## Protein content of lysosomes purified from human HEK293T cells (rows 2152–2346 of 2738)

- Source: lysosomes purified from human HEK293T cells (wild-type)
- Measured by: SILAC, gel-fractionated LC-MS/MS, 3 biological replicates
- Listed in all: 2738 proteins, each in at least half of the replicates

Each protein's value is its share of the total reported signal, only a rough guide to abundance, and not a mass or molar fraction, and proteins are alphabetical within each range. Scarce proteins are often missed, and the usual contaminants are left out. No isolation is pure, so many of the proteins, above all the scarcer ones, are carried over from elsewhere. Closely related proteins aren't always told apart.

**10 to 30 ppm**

| gene | accession | protein name |
| --- | --- | --- |
| APOE | P02649 | Apolipoprotein E |
| ARL6IP4 | Q66PJ3 | ADP-ribosylation factor-like protein 6-interacting protein 4 |
| ATPAF1 | Q5TC12 | ATP synthase mitochondrial F1 complex assembly factor 1 |
| B3GALT6 | Q96L58 | Beta-1,3-galactosyltransferase 6 |
| BAG3 | O95817 | BAG family molecular chaperone regulator 3 |
| BPNT1 | O95861 | 3'(2'),5'-bisphosphate nucleotidase 1 |
| CC2D1B | H0Y517 | Coiled-coil and C2 domain-containing protein 1B |
| CD276 | Q5ZPR3 | CD276 antigen |
| CDKAL1 | Q5VV42 | Threonylcarbamoyladenosine tRNA methylthiotransferase |
| CLASP2 | A0A0U1RQI6 | CLIP-associating protein 2 |
| CLCN6 | P51797 | H(+)/Cl(-) exchange transporter 6 |
| COL18A1 | P39060 | Collagen alpha-1(XVIII) chain |
| COPG2 | Q9UBF2 | Coatomer subunit gamma-2 |
| COPS8 | Q99627 | COP9 signalosome complex subunit 8 |
| CRYZL1 | O95825 | Quinone oxidoreductase-like protein 1 |
| CTSL | P07711 | Procathepsin L |
| CYP20A1 | Q6UW02 | Cytochrome P450 20A1 |
| DHFR | P00374 | Dihydrofolate reductase |
| DHRS7B | Q6IAN0 | Dehydrogenase/reductase SDR family member 7B |
| DLG1 | Q12959 | Disks large homolog 1 |
| EGFR | P00533 | Epidermal growth factor receptor |
| EML4 | Q9HC35 | Echinoderm microtubule-associated protein-like 4 |
| GAPVD1 | Q14C86 | GTPase-activating protein and VPS9 domain-containing protein 1 |
| GK5 | Q6ZS86 | Glycerol kinase 5 |
| GPS1 | Q13098 | COP9 signalosome complex subunit 1 |
| HNRNPH3 | P31942 | Heterogeneous nuclear ribonucleoprotein H3 |
| HNRNPUL1 | Q9BUJ2 | Heterogeneous nuclear ribonucleoprotein U-like protein 1 |
| HSBP1 | O75506 | Heat shock factor-binding protein 1 |
| ITSN1 | Q15811 | Intersectin-1 |
| KARS1 | Q15046 | Lysine--tRNA ligase |
| LPCAT2 | Q7L5N7 | Lysophosphatidylcholine acyltransferase 2 |
| LRP1 | Q07954 | Prolow-density lipoprotein receptor-related protein 1 |
| MVB12B | Q9H7P6 | Multivesicular body subunit 12B |
| NAMPT | P43490 | Nicotinamide phosphoribosyltransferase |
| NCEH1 | Q6PIU2 | Neutral cholesterol ester hydrolase 1 |
| NPTN | Q9Y639 | Neuroplastin |
| ODF2 | Q5BJF6 | Outer dense fiber protein 2 |
| PARVB | Q9HBI1 | Beta-parvin |
| PDLIM5 | Q96HC4 | PDZ and LIM domain protein 5 |
| PGM1 | P36871 | Phosphoglucomutase-1 |
| PIP5K1A | Q99755 | Phosphatidylinositol 4-phosphate 5-kinase type-1 alpha |
| PPFIA1 | Q13136 | Liprin-alpha-1 |
| RAB6B | Q9NRW1 | Ras-related protein Rab-6B |
| RAB8B | Q92930 | Ras-related protein Rab-8B |
| RAP1GDS1 | P52306 | Rap1 GTPase-GDP dissociation stimulator 1 |
| RNF11 | Q9Y3C5 | RING finger protein 11 |
| SAFB2 | Q14151 | Scaffold attachment factor B2 |
| SLC2A13 | Q96QE2 | Proton myo-inositol cotransporter |
| SLC35F2 | Q8IXU6 | Solute carrier family 35 member F2 |
| SLC39A3 | Q9BRY0 | Zinc transporter ZIP3 |
| SMARCA1 | P28370 | SWI/SNF-related matrix-associated actin-dependent regulator of chromatin subfamily A member 1 |
| SNX12 | Q9UMY4 | Sorting nexin-12 |
| TNFRSF1A | P19438 | Tumor necrosis factor receptor superfamily member 1A |
| TNIP1 | Q15025 | TNFAIP3-interacting protein 1 |
| TPM4 | P67936 | Tropomyosin alpha-4 chain |
| TUBB6 | Q9BUF5 | Tubulin beta-6 chain |
| YIPF4 | Q9BSR8 | Protein YIPF4 |
| YIPF6 | Q96EC8 | Protein YIPF6 |

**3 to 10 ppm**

| gene | accession | protein name |
| --- | --- | --- |
| ACACA | Q13085 | Acetyl-CoA carboxylase 1 |
| AHCYL2 | Q96HN2 | Adenosylhomocysteinase 3 |
| AIDA | Q96BJ3 | Axin interactor, dorsalization-associated protein |
| AIMP2 | Q13155 | Aminoacyl tRNA synthase complex-interacting multifunctional protein 2 |
| ANO6 | Q4KMQ2 | Anoctamin-6 |
| AP5B1 | Q2VPB7 | AP-5 complex subunit beta-1 |
| ARHGAP22 | Q7Z5H3 | Rho GTPase-activating protein 22 |
| ARID1A | O14497 | AT-rich interactive domain-containing protein 1A |
| ARL1 | P40616 | ADP-ribosylation factor-like protein 1 |
| ARL2 | P36404 | ADP-ribosylation factor-like protein 2 |
| BPTF | Q12830 | Nucleosome-remodeling factor subunit BPTF |
| BRCA2 | P51587 | Breast cancer type 2 susceptibility protein |
| C11orf24 | Q96F05 | Uncharacterized protein C11orf24 |
| CACNA2D1 | P54289 | Voltage-dependent calcium channel subunit alpha-2/delta-1 |
| CASK | O14936 | Peripheral plasma membrane protein CASK |
| CBL | P22681 | E3 ubiquitin-protein ligase CBL |
| CCDC134 | Q9H6E4 | Coiled-coil domain-containing protein 134 |
| CCDC138 | Q96M89 | Coiled-coil domain-containing protein 138 |
| CCDC51 | Q96ER9 | Mitochondrial potassium channel |
| CCDC88C | Q9P219 | Protein Daple |
| CDC42BPA | Q5VT25 | Serine/threonine-protein kinase MRCK alpha |
| CENPF | P49454 | Centromere protein F |
| CENPV | Q7Z7K6 | Centromere protein V |
| CEP43 | O95684 | Centrosomal protein 43 |
| CNPY3 | Q9BT09 | Protein canopy homolog 3 |
| CORO1B | Q9BR76 | Coronin-1B |
| CPNE1 | Q99829 | Copine-1 |
| CPNE8 | Q86YQ8 | Copine-8 |
| CSNK1G1 | Q9HCP0 | Casein kinase I isoform gamma-1 |
| CTNNAL1 | Q5JTQ6 | Alpha-catulin |
| DEGS1 | O15121 | Sphingolipid delta(4)-desaturase DES1 |
| DEK | P35659 | Protein DEK |
| DFFA | O00273 | DNA fragmentation factor subunit alpha |
| DIP2C | Q9Y2E4 | Disco-interacting protein 2 homolog C |
| DIS3 | Q9Y2L1 | Exosome complex exonuclease RRP44 |
| DMAP1 | Q9NPF5 | DNA methyltransferase 1-associated protein 1 |
| DNAAF5 | Q86Y56 | Dynein axonemal assembly factor 5 |
| DOCK1 | Q14185 | Dedicator of cytokinesis protein 1 |
| DST | Q03001 | Dystonin |
| DUSP3 | P51452 | Dual specificity protein phosphatase 3 |
| ECSIT | Q9BQ95 | Evolutionarily conserved signaling intermediate in Toll pathway, mitochondrial |
| EDF1 | O60869 | Endothelial differentiation-related factor 1 |
| EEF1A2 | Q05639 | Elongation factor 1-alpha 2 |
| ENTR1 | Q96C92 | Endosome-associated-trafficking regulator 1 |
| ERBIN | Q96RT1 | Erbin |
| FAF1 | Q9UNN5 | FAS-associated factor 1 |
| FAM171A2 | A8MVW0 | Protein FAM171A2 |
| FARP1 | Q9Y4F1 | FERM, ARHGEF and pleckstrin domain-containing protein 1 |
| FSCN1 | Q16658 | Fascin |
| FZD3 | Q9NPG1 | Frizzled-3 |
| GJA3 | Q9Y6H8 | Gap junction alpha-3 protein |
| GK | P32189 | Glycerol kinase |
| GLCE | O94923 | D-glucuronyl C5-epimerase |
| GPHN | Q9NQX3 | Gephyrin |
| GPR107 | Q5VW38 | Protein GPR107 |
| GPR89A | B7ZAQ6 | Golgi pH regulator A |
| GTF3C1 | Q12789 | General transcription factor 3C polypeptide 1 |
| GTF3C5 | Q9Y5Q8 | General transcription factor 3C polypeptide 5 |
| GULP1 | Q9UBP9 | PTB domain-containing engulfment adapter protein 1 |
| HBS1L | Q9Y450 | HBS1-like protein |
| HECTD1 | Q9ULT8 | E3 ubiquitin-protein ligase HECTD1 |
| HK2 | P52789 | Hexokinase-2 |
| IDS | P22304 | Iduronate 2-sulfatase |
| IGF2BP3 | O00425 | Insulin-like growth factor 2 mRNA-binding protein 3 |
| ILVBL | A1L0T0 | 2-hydroxyacyl-CoA lyase 2 |
| ITGA2 | P17301 | Integrin alpha-2 |
| JOSD1 | Q15040 | Josephin-1 |
| KALRN | O60229 | Kalirin |
| LAMB2 | P55268 | Laminin subunit beta-2 |
| LIG3 | P49916 | DNA ligase 3 |
| MARCHF7 | Q9H992 | E3 ubiquitin-protein ligase MARCHF7 |
| MCM6 | Q14566 | DNA replication licensing factor MCM6 |
| MGAT2 | Q10469 | Alpha-1,6-mannosyl-glycoprotein 2-beta-N-acetylglucosaminyltransferase |
| MGST2 | Q99735 | Microsomal glutathione S-transferase 2 |
| MINK1 | Q8N4C8 | Misshapen-like kinase 1 |
| MINPP1 | Q9UNW1 | Multiple inositol polyphosphate phosphatase 1 |
| MIPEP | Q99797 | Mitochondrial intermediate peptidase |
| MMAB | Q96EY8 | Corrinoid adenosyltransferase MMAB |
| MORF4L1 | Q9UBU8 | Mortality factor 4-like protein 1 |
| MRI1 | Q9BV20 | Methylthioribose-1-phosphate isomerase |
| MRPL22 | Q9NWU5 | Large ribosomal subunit protein uL22m |
| MTAP | Q13126 | S-methyl-5'-thioadenosine phosphorylase |
| MTMR3 | Q13615 | Phosphatidylinositol-3,5-bisphosphate 3-phosphatase MTMR3 |
| MTPAP | Q9NVV4 | Poly(A) RNA polymerase, mitochondrial |
| MVB12A | Q96EY5 | Multivesicular body subunit 12A |
| MYBBP1A | Q9BQG0 | Myb-binding protein 1A |
| NCR3LG1 | Q68D85 | Natural cytotoxicity triggering receptor 3 ligand 1 |
| NECAP2 | Q9NVZ3 | Adaptin ear-binding coat-associated protein 2 |
| NECTIN1 | Q15223 | Nectin-1 |
| NIBAN2 | Q96TA1 | Protein Niban 2 |
| NUP107 | P57740 | Nuclear pore complex protein Nup107 |
| OCRL | Q01968 | Inositol polyphosphate 5-phosphatase OCRL |
| OGT | O15294 | UDP-N-acetylglucosamine--peptide N-acetylglucosaminyltransferase 110 kDa subunit |
| PEX19 | P40855 | Peroxisomal biogenesis factor 19 |
| PLCD3 | Q8N3E9 | 1-phosphatidylinositol 4,5-bisphosphate phosphodiesterase delta-3 |
| PLEKHA1 | Q5RGS4 | Pleckstrin homology domain-containing family A member 1 |
| PLEKHA5 | Q9HAU0 | Pleckstrin homology domain-containing family A member 5 |
| PLS1 | Q14651 | Plastin-1 |
| POLR2B | P30876 | DNA-directed RNA polymerase II subunit RPB2 |
| PRKACB | P22694 | cAMP-dependent protein kinase catalytic subunit beta |
| PRPSAP2 | O60256 | Phosphoribosyl pyrophosphate synthase-associated protein 2 |
| PSMD10 | O75832 | 26S proteasome non-ATPase regulatory subunit 10 |
| RGN | Q15493 | Regucalcin |
| RTCA | O00442 | RNA 3'-terminal phosphate cyclase |
| SGMS2 | Q8NHU3 | Phosphatidylcholine:ceramide cholinephosphotransferase 2 |
| SLC30A3 | Q99726 | Probable proton-coupled zinc antiporter SLC30A3 |
| SLC39A10 | Q9ULF5 | Zinc transporter ZIP10 |
| SMPD4 | Q9NXE4 | Sphingomyelin phosphodiesterase 4 |
| SNTB2 | Q13425 | Beta-2-syntrophin |
| SRGAP2 | O75044 | SLIT-ROBO Rho GTPase-activating protein 2 |
| SRP68 | Q9UHB9 | Signal recognition particle subunit SRP68 |
| STAT1 | P42224 | Signal transducer and activator of transcription 1-alpha/beta |
| STK4 | Q13043 | Serine/threonine-protein kinase 4 |
| STOML1 | Q9UBI4 | Stomatin-like protein 1 |
| STX16 | O14662 | Syntaxin-16 |
| SYNE2 | Q8WXH0 | Nesprin-2 |
| TBC1D5 | Q92609 | TBC1 domain family member 5 |
| TBCE | Q15813 | Tubulin-specific chaperone E |
| TCIRG1 | Q13488 | V-type proton ATPase 116 kDa subunit a 3 |
| TGOLN2 | O43493 | Trans-Golgi network integral membrane protein 2 |
| TMEM14C | Q9P0S9 | Transmembrane protein 14C |
| TMEM181 | Q9P2C4 | Transmembrane protein 181 |
| TMEM205 | Q6UW68 | Transmembrane protein 205 |
| TSC1 | Q92574 | Hamartin |
| TTC13 | Q8NBP0 | Tetratricopeptide repeat protein 13 |
| UBAP2L | Q14157 | Ubiquitin-associated protein 2-like |
| UCK2 | Q9BZX2 | Uridine-cytidine kinase 2 |
| UFSP2 | Q9NUQ7 | Ufm1-specific protease 2 |
| VPS51 | Q9UID3 | Vacuolar protein sorting-associated protein 51 homolog |
| WDR11 | Q9BZH6 | WD repeat-containing protein 11 |
| WDR44 | Q5JSH3 | WD repeat-containing protein 44 |
| WDR48 | Q8TAF3 | WD repeat-containing protein 48 |
| WDR81 | Q562E7 | WD repeat-containing protein 81 |
| XPOT | O43592 | Exportin-T |
| YIPF5 | Q969M3 | Protein YIPF5 |
| ZDHHC18 | Q9NUE0 | Palmitoyltransferase ZDHHC18 |
| ZFYVE21 | Q9BQ24 | Zinc finger FYVE domain-containing protein 21 |